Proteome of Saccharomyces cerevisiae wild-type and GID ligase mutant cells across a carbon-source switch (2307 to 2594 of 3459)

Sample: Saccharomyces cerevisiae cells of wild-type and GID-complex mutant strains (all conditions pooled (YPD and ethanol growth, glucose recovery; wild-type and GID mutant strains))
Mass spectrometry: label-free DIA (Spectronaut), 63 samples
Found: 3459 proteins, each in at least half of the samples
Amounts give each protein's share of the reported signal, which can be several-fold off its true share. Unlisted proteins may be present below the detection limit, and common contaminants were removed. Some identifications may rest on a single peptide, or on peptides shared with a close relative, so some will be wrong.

YKL091C (CRAL-TRIO domain-containing protein YKL091C): 28 ppm; SGV1 (Serine/threonine-protein kinase BUR1): 28 ppm; YKL107W (Uncharacterized oxidoreductase YKL107W): 28 ppm, found in 32 of 63; MSP1 (Outer mitochondrial transmembrane helix translocase): 28 ppm, found in 60 of 63; RXT2 (Transcriptional regulatory protein RXT2): 28 ppm; GLG2 (Glycogenin-2): 28 ppm; NVJ1 (Nucleus-vacuole junction protein 1): 28 ppm, found in 55 of 63; REF2 (RNA end formation protein 2): 28 ppm, found in 60 of 63.
YMR124W (Uncharacterized protein YMR124W): 28 ppm; POL5 (rDNA transcriptional regulator POL5): 28 ppm; HRR25 (Casein kinase I homolog HRR25): 27 ppm; PHO8 (Repressible alkaline phosphatase): 27 ppm; AGP1 (General amino acid permease AGP1): 27 ppm, found in 59 of 63; ADI1 (Acireductone dioxygenase): 27 ppm; MIL1 (Probable lipase MIL1): 27 ppm; PXP2 (Peroxisomal protein 2): 27 ppm.
UBX7 (UBX domain-containing protein 7): 27 ppm; CEG1 (mRNA-capping enzyme subunit alpha): 27 ppm; MSN5 (Protein MSN5): 27 ppm; RMD9 (RNA-binding protein RMD9, mitochondrial): 27 ppm; AAC1 (ADP,ATP carrier protein 1): 27 ppm, found in 54 of 63; YLR126C (Putative glutamine amidotransferase YLR126C): 27 ppm, found in 51 of 63; RIM2 (Mitochondrial pyrimidine nucleotide transporter RIM2): 27 ppm, found in 60 of 63; ERP3 (Protein ERP3): 27 ppm, found in 60 of 63.
RPC17 (DNA-directed RNA polymerase III subunit RPC9): 27 ppm; TOA1 (Transcription initiation factor IIA large subunit): 27 ppm, found in 53 of 63; FMC1 (ATP synthase assembly factor FMC1, mitochondrial): 27 ppm, found in 62 of 63; PAL1 (Protein PAL1): 27 ppm; RRP36 (rRNA biogenesis protein RRP36): 27 ppm, found in 58 of 63; YMR295C (Uncharacterized protein YMR295C): 27 ppm; POL2 (DNA polymerase epsilon catalytic subunit A): 27 ppm; SCM4 (Protein SCM4): 27 ppm, found in 62 of 63.
YCR087C-A (UPF0743 protein YCR087C-A): 27 ppm, found in 56 of 63; YGL082W (Uncharacterized protein YGL082W): 27 ppm; RCO1 (Transcriptional regulatory protein RCO1): 27 ppm, found in 58 of 63; SCW11 (Probable family 17 glucosidase SCW11): 27 ppm, found in 52 of 63; SYO1 (Synchronized import protein 1): 27 ppm, found in 62 of 63; RGD1 (RHO GTPase-activating protein RGD1): 27 ppm; INM1 (Inositol monophosphatase 1): 27 ppm, found in 48 of 63; RUP1 (UBA domain-containing protein RUP1): 27 ppm.
LEA1 (U2 small nuclear ribonucleoprotein A'): 27 ppm; APA2 (Diadenosine 5',5'''-P1,P4-tetraphosphate phosphorylase 2): 27 ppm, found in 62 of 63; NUP60 (Nucleoporin NUP60): 27 ppm; PAP1 (Poly(A) polymerase): 27 ppm; BOL2 (BolA-like protein 2): 27 ppm, found in 62 of 63; ARG3 (Ornithine carbamoyltransferase): 27 ppm; SPC24 (Kinetochore protein SPC24): 27 ppm, found in 36 of 63; SPA2 (Protein SPA2): 27 ppm.
CDC50 (Phospholipid-transporting ATPase accessory subunit CDC50): 27 ppm, found in 46 of 63; TFC7 (Transcription factor tau 55 kDa subunit): 27 ppm; YDR262W (FAS1 domain-containing protein YDR262W): 27 ppm, found in 61 of 63; NCA2 (Nuclear control of ATPase protein 2): 27 ppm; GYP5 (GTPase-activating protein GYP5): 26 ppm; ARA2 (D-arabinose 1-dehydrogenase): 26 ppm, found in 58 of 63; BEM2 (GTPase-activating protein BEM2/IPL2): 26 ppm; IGD1 (Inhibitor of glycogen debranching 1): 26 ppm, found in 55 of 63.
ICS2 (Increased copper sensitivity protein 2): 26 ppm, found in 36 of 63; DIP2 (U3 small nucleolar RNA-associated protein 12): 26 ppm; YPL245W (Uncharacterized protein YPL245W): 26 ppm, found in 49 of 63; MID2 (Cell wall integrity sensor MID2): 26 ppm, found in 55 of 63; TAF12 (SAGA complex/transcription factor TFIID complex subunit TAF12): 26 ppm; ICP55 (Intermediate cleaving peptidase 55): 26 ppm, found in 61 of 63; MRD1 (Multiple RNA-binding domain-containing protein 1): 26 ppm, found in 59 of 63; RSC58 (Chromatin structure-remodeling complex protein RSC58): 26 ppm.
NUP85 (Nucleoporin NUP85): 26 ppm; TRM82 (tRNA (guanine-N(7)-)-methyltransferase non-catalytic subunit TRM82): 26 ppm; RIX1 (Pre-rRNA-processing protein RIX1): 26 ppm; ALG1 (Chitobiosyldiphosphodolichol beta-mannosyltransferase): 26 ppm; LNP1 (Endoplasmic reticulum junction formation protein lunapark): 26 ppm; SHE3 (SWI5-dependent HO expression protein 3): 26 ppm; TRM12 (tRNA wybutosine-synthesizing protein 2): 26 ppm, found in 58 of 63; YCF1 (Metal resistance protein YCF1): 26 ppm.
ACF2 (Glucan endo-1,3-beta-D-glucosidase 2): 26 ppm; ISC1 (Inositol phosphosphingolipids phospholipase C): 26 ppm, found in 62 of 63; TOM1 (E3 ubiquitin-protein ligase TOM1): 26 ppm; KTR4 (Probable mannosyltransferase KTR4): 26 ppm; NUP192 (Nucleoporin NUP192): 26 ppm; VPS52 (Vacuolar protein sorting-associated protein 52): 26 ppm, found in 61 of 63; NVJ2 (Nucleus-vacuole junction protein 2): 26 ppm; TRM2 (tRNA (uracil(54)-C(5))-methyltransferase): 26 ppm.
SRB2 (Mediator of RNA polymerase II transcription subunit 20): 26 ppm; RFC5 (Replication factor C subunit 5): 26 ppm; YPL109C (ABC1 family protein YPL109C, mitochondrial): 26 ppm, found in 59 of 63; DPH6 (Diphthine--ammonia ligase): 26 ppm; RAV1 (Regulator of V-ATPase in vacuolar membrane protein 1): 26 ppm; PBN1 (Protein PBN1): 26 ppm; KAP120 (Importin beta-like protein KAP120): 26 ppm; SMC3 (Structural maintenance of chromosomes protein 3): 26 ppm.
THI6 (Thiamine biosynthetic bifunctional enzyme): 26 ppm, found in 58 of 63; SAP190 (SIT4-associating protein SAP190): 26 ppm; COQ6 (Ubiquinone biosynthesis monooxygenase COQ6, mitochondrial): 26 ppm, found in 60 of 63; MLC2 (Myosin light chain 2): 26 ppm, found in 62 of 63; RRP42 (Exosome complex component RRP42): 26 ppm; SFI1 (Protein SFI1): 26 ppm, found in 42 of 63; SDC1 (COMPASS component SDC1): 26 ppm, found in 55 of 63; NUP1 (Nucleoporin NUP1): 26 ppm.
OCA4 (Protein OCA4): 26 ppm, found in 62 of 63; MNS1 (Endoplasmic reticulum mannosyl-oligosaccharide 1,2-alpha-mannosidase): 26 ppm; FUN30 (ATP-dependent helicase FUN30): 26 ppm; YPK1 (Serine/threonine-protein kinase YPK1): 26 ppm; GEP7 (Genetic interactor of prohibitin 7, mitochondrial): 26 ppm, found in 45 of 63; THI20 (Hydroxymethylpyrimidine/phosphomethylpyrimidine kinase THI20): 26 ppm; ADR1 (Regulatory protein ADR1): 25 ppm, found in 62 of 63; PKR1 (V-type ATPase assembly factor PKR1): 25 ppm, found in 62 of 63.
KEX1 (Pheromone-processing carboxypeptidase KEX1): 25 ppm; NGG1 (SAGA complex subunit NGG1): 25 ppm; ROT2 (Glucosidase 2 subunit alpha): 25 ppm; PPE1 (Protein phosphatase methylesterase 1): 25 ppm, found in 44 of 63; TRP4 (Anthranilate phosphoribosyltransferase): 25 ppm; ARK1 (Actin-regulating kinase 1): 25 ppm, found in 61 of 63; BUD6 (Bud site selection protein 6): 25 ppm; CRM2 (Homeostatic regulator of DAG): 25 ppm, found in 43 of 63.
RSC6 (Chromatin structure-remodeling complex protein RSC6): 25 ppm; NUP120 (Nucleoporin NUP120): 25 ppm; BUG1 (Binder of USO1 and GRH1 protein 1): 25 ppm; ECM1 (Shuttling pre-60S factor ECM1): 25 ppm, found in 60 of 63; SPT7 (SAGA complex subunit SPT7): 25 ppm, found in 62 of 63; RTC5 (Restriction of telomere capping protein 5): 25 ppm; YDR061W (Uncharacterized ABC transporter ATP-binding protein YDR061W): 25 ppm; CSC1 (Calcium permeable stress-gated cation channel 1): 25 ppm, found in 61 of 63.
NUP170 (Nucleoporin NUP170): 25 ppm; WHI2 (Growth regulation protein): 25 ppm; SAP155 (SIT4-associating protein SAP155): 25 ppm; ECM31 (3-methyl-2-oxobutanoate hydroxymethyltransferase): 25 ppm, found in 58 of 63; COB/BI4 (Cytochrome b): 25 ppm, found in 57 of 63; YMC1 (Mitochondrial glycine transporter YMC1): 25 ppm; YBR287W (Uncharacterized transporter YBR287W): 25 ppm; SKI3 (Superkiller protein 3): 25 ppm.
PHO2 (Regulatory protein PHO2): 25 ppm, found in 62 of 63; HMG2 (3-hydroxy-3-methylglutaryl-coenzyme A reductase 2): 25 ppm; ARP7 (Actin-related protein 7): 25 ppm; TIM12 (Mitochondrial import inner membrane translocase subunit TIM12): 25 ppm, found in 58 of 63; COQ1 (Hexaprenyl pyrophosphate synthase, mitochondrial): 25 ppm; VPS5 (Vacuolar protein sorting-associated protein 5): 25 ppm; PIN4 (RNA-binding protein PIN4): 25 ppm; THP2 (THO complex subunit THP2): 25 ppm, found in 55 of 63.
PTC5 ([Pyruvate dehydrogenase [acetyl-transferring]]-phosphatase 1, mitochondrial): 25 ppm; YCR016W (Uncharacterized protein YCR016W): 25 ppm; MDS3 (Negative regulator of sporulation MDS3): 25 ppm, found in 55 of 63; FPK1 (Flippase kinase 1): 25 ppm; MLP1 (Protein MLP1): 25 ppm; PUS4 (tRNA pseudouridine synthase 4): 25 ppm; VPS33 (Vacuolar protein sorting-associated protein 33): 25 ppm; RRF1 (Ribosome-recycling factor, mitochondrial): 25 ppm.
AIM39 (Altered inheritance of mitochondria protein 39, mitochondrial): 25 ppm, found in 60 of 63; SPB4 (ATP-dependent rRNA helicase SPB4): 25 ppm; MRPL10 (Large ribosomal subunit protein uL15m): 25 ppm; MSC3 (Meiotic sister-chromatid recombination protein 3): 25 ppm; KSS1 (Mitogen-activated protein kinase KSS1): 25 ppm, found in 55 of 63; PPM1 (Leucine carboxyl methyltransferase 1): 25 ppm; ATM1 (Iron-sulfur clusters transporter ATM1, mitochondrial): 25 ppm; RFC1 (Replication factor C subunit 1): 25 ppm.
VID22 (Vacuolar import and degradation protein 22): 25 ppm; CTR86 (Ataxin-10 homolog): 25 ppm; BPL1 (Biotin--protein ligase): 25 ppm; COG3 (Conserved oligomeric Golgi complex subunit 3): 25 ppm, found in 61 of 63; LCB4 (Sphingoid long chain base kinase 4): 25 ppm; DGK1 (CTP-dependent diacylglycerol kinase 1): 25 ppm, found in 60 of 63; MCM6 (DNA replication licensing factor MCM6): 25 ppm; IMH1 (Golgin IMH1): 25 ppm.
SMY2 (Protein SMY2): 25 ppm; DEP1 (Transcriptional regulatory protein DEP1): 25 ppm; WHI3 (Protein WHI3): 24 ppm, found in 61 of 63; PMC1 (Calcium-transporting ATPase 2): 24 ppm; GAL3 (Protein GAL3): 24 ppm, found in 44 of 63; NAS2 (Probable 26S proteasome regulatory subunit p27): 24 ppm; POA1 (ADP-ribose 1''-phosphate phosphatase): 24 ppm, found in 49 of 63; OCH1 (Initiation-specific alpha-1,6-mannosyltransferase): 24 ppm.
CDC21 (Thymidylate synthase): 24 ppm; IOC2 (ISWI one complex protein 2): 24 ppm; TRZ1 (Ribonuclease Z): 24 ppm; MAK3 (N-alpha-acetyltransferase 30): 24 ppm, found in 47 of 63; LAG2 (Cullin-associated NEDD8-dissociated protein 1 homolog): 24 ppm; DOP1 (Protein DOP1): 24 ppm; GPI17 (GPI transamidase component GPI17): 24 ppm; BOL3 (BolA-like protein 3): 24 ppm.
RFC4 (Replication factor C subunit 4): 24 ppm; CDC34 (Ubiquitin-conjugating enzyme E2-34 kDa): 24 ppm; SVP26 (Protein SVP26): 24 ppm; RPC31 (DNA-directed RNA polymerase III subunit RPC7): 24 ppm; OMS1 (Methyltransferase OMS1, mitochondrial): 24 ppm, found in 55 of 63; CEM1 (3-oxoacyl-[acyl-carrier-protein] synthase homolog): 24 ppm, found in 61 of 63; RAD33 (DNA repair protein RAD33): 24 ppm, found in 44 of 63; NDC1 (Nucleoporin NDC1): 24 ppm.
EPS1 (ER-retained PMA1-suppressing protein 1): 24 ppm; RNA15 (mRNA 3'-end-processing protein RNA15): 24 ppm, found in 58 of 63; MRPL22 (Large ribosomal subunit protein uL22m): 24 ppm, found in 57 of 63; YKL023C-A (Uncharacterized protein YKL023C-A): 24 ppm, found in 41 of 63; RRP45 (Exosome complex component RRP45): 24 ppm; FMP25 (Protein FMP25, mitochondrial): 24 ppm, found in 61 of 63; FAD1 (Flavin adenine dinucleotide synthase): 24 ppm; SWD2 (COMPASS component SWD2): 24 ppm.
YCS4 (Condensin complex subunit 1): 24 ppm; TFB1 (General transcription and DNA repair factor IIH subunit TFB1): 24 ppm; MAK5 (ATP-dependent RNA helicase MAK5): 24 ppm; MCT1 (Malonyl CoA-acyl carrier protein transacylase, mitochondrial): 24 ppm, found in 61 of 63; BUD21 (U3 small nucleolar RNA-associated protein 16): 24 ppm; YPR089W (Dilute domain-containing protein YPR089W): 24 ppm; PHA2 (Probable prephenate dehydratase): 24 ppm, found in 62 of 63; SGT1 (Protein SGT1): 24 ppm.
MYO4 (Myosin-4): 24 ppm; FOL1 (Folic acid synthesis protein FOL1): 24 ppm, found in 62 of 63; CIA1 (Cytosolic iron-sulfur protein assembly protein 1): 24 ppm, found in 62 of 63; VPS29 (Vacuolar protein sorting-associated protein 29): 24 ppm; TY2B-LR1/TY2B-F/TY2B-GR2/… (Transposon Ty2-LR1 Gag-Pol polyprotein): 24 ppm; UTP25 (U3 small nucleolar RNA-associated protein 25): 24 ppm; UBP2 (Ubiquitin carboxyl-terminal hydrolase 2): 24 ppm; UFD4 (Ubiquitin fusion degradation protein 4): 24 ppm.
DSK2 (Ubiquitin domain-containing protein DSK2): 23 ppm; RRP40 (Exosome complex component RRP40): 23 ppm, found in 59 of 63; HNM1 (Choline transporter): 23 ppm, found in 41 of 63; PAH1 (Phosphatidic acid phosphohydrolase 1): 23 ppm, found in 59 of 63; RCM1 (25S rRNA (cytosine(2278)-C(5))-methyltransferase): 23 ppm, found in 62 of 63; HOS4 (Protein HOS4): 23 ppm, found in 62 of 63; PCT1 (Choline-phosphate cytidylyltransferase): 23 ppm; RTT102 (Regulator of Ty1 transposition protein 102): 23 ppm.
RSC4 (Chromatin structure-remodeling complex subunit RSC4): 23 ppm; HEM4 (Uroporphyrinogen-III synthase): 23 ppm, found in 60 of 63; REB1 (DNA-binding protein REB1): 23 ppm; APN1 (Apurinic-apyrimidinic endonuclease 1): 23 ppm; UGO1 (Mitochondrial fusion and transport protein UGO1): 23 ppm; KEI1 (Inositol phosphorylceramide synthase regulatory subunit KEI1): 23 ppm; MCX1 (ATP-dependent clpX-like chaperone, mitochondrial): 23 ppm; TCD1 (tRNA threonylcarbamoyladenosine dehydratase 1): 23 ppm.
MCM5 (Minichromosome maintenance protein 5): 23 ppm, found in 61 of 63; CAF40 (Protein CAF40): 23 ppm; URK1 (Uridine kinase): 23 ppm, found in 55 of 63; FAB1 (1-phosphatidylinositol 3-phosphate 5-kinase FAB1): 23 ppm, found in 43 of 63; NMD5 (Nonsense-mediated mRNA decay protein 5): 23 ppm; DSD1 (D-serine dehydratase): 23 ppm; VMA11 (V-type proton ATPase subunit c'): 23 ppm; DCW1 (Mannan endo-1,6-alpha-mannosidase DCW1): 23 ppm, found in 49 of 63.
SIF2 (SIR4-interacting protein SIF2): 23 ppm; ATP12 (Protein ATP12, mitochondrial): 23 ppm; KEL1 (Kelch repeat-containing protein 1): 23 ppm; SAF1 (SCF-associated factor 1): 23 ppm, found in 47 of 63; HUA1 (Proline-rich protein HUA1): 23 ppm; NPY1 (NAD-capped RNA hydrolase NPY1): 23 ppm; NNT1 (Protein N-terminal and lysine N-methyltransferase EFM7): 23 ppm; PRP42 (U1 small nuclear ribonucleoprotein component PRP42): 23 ppm, found in 61 of 63.
RSN1 (Uncharacterized protein RSN1): 23 ppm, found in 55 of 63; PGD1 (Mediator of RNA polymerase II transcription subunit 3): 23 ppm, found in 62 of 63; SGM1 (Protein SGM1): 23 ppm; DCP1 (mRNA-decapping enzyme subunit 1): 23 ppm; RSM24 (Small ribosomal subunit protein mS35): 23 ppm, found in 62 of 63; SPT8 (SAGA complex subunit SPT8): 23 ppm; YDR248C (Probable gluconokinase): 23 ppm; SNA4 (Protein SNA4): 23 ppm, found in 38 of 63.
TES1 (Peroxisomal acyl-coenzyme A thioester hydrolase 1): 23 ppm, found in 56 of 63; GYP7 (GTPase-activating protein GYP7): 23 ppm; SMD3 (Small nuclear ribonucleoprotein Sm D3): 23 ppm, found in 61 of 63; SPC110 (Spindle pole body component 110): 23 ppm, found in 55 of 63; EMW1 (Essential for maintenance of the cell wall protein 1): 23 ppm; SWI3 (SWI/SNF complex subunit SWI3): 23 ppm; MRPS9 (Small ribosomal subunit protein uS9m): 23 ppm; BUD7 (Bud site selection protein 7): 23 ppm, found in 54 of 63.
RET1 (DNA-directed RNA polymerase III subunit RPC2): 23 ppm; TCB2 (Tricalbin-2): 23 ppm, found in 62 of 63; RKR1 (E3 ubiquitin-protein ligase listerin): 23 ppm, found in 62 of 63; YGR127W (Uncharacterized protein YGR127W): 23 ppm, found in 62 of 63; YIF1 (Protein transport protein YIF1): 23 ppm, found in 62 of 63; FAR8 (Factor arrest protein 8): 22 ppm; BEM1 (Bud emergence protein 1): 22 ppm; RSM25 (Small ribosomal subunit protein mS23): 22 ppm.
TRM9 (tRNA (carboxymethyluridine(34)-5-O)-methyltransferase): 22 ppm; YLR345W (Putative 6-phosphofructo-2-kinase/fructose-2,6-bisphosphatase YLR345W): 22 ppm, found in 54 of 63; OSH2 (Oxysterol-binding protein homolog 2): 22 ppm; OTU2 (OTU domain-containing protein 2): 22 ppm, found in 62 of 63; USA1 (U1 SNP1-associating protein 1): 22 ppm, found in 62 of 63; NAT2 (Putative N-terminal acetyltransferase 2): 22 ppm; FCY2 (Purine-cytosine permease FCY2): 22 ppm, found in 43 of 63; BET1 (Protein transport protein BET1): 22 ppm, found in 60 of 63.
STE50 (Protein STE50): 22 ppm, found in 52 of 63; IES1 (Ino eighty subunit 1): 22 ppm, found in 60 of 63; BNI5 (Bud neck protein 5): 22 ppm; REG1 (Resistance to glucose repression protein 1): 22 ppm; DID4 (DOA4-independent degradation protein 4): 22 ppm, found in 57 of 63; RAI1 (Decapping nuclease RAI1): 22 ppm, found in 62 of 63; UBC8 (Ubiquitin-conjugating enzyme E2-24 kDa): 22 ppm, found in 61 of 63; NUP49 (Nucleoporin NUP49/NSP49): 22 ppm.
UTP11 (U3 small nucleolar RNA-associated protein 11): 22 ppm, found in 62 of 63; YSC83 (UPF0744 protein YSC83): 22 ppm, found in 57 of 63; TFG2 (Transcription initiation factor IIF subunit beta): 22 ppm, found in 61 of 63; MSW1 (Tryptophan--tRNA ligase, mitochondrial): 22 ppm, found in 54 of 63; MTF2 (Mitochondrial translation factor 2): 22 ppm, found in 61 of 63; GIN4 (Serine/threonine-protein kinase GIN4): 22 ppm, found in 57 of 63; YGR017W (Uncharacterized protein YGR017W): 22 ppm; IVY1 (Protein IVY1): 22 ppm.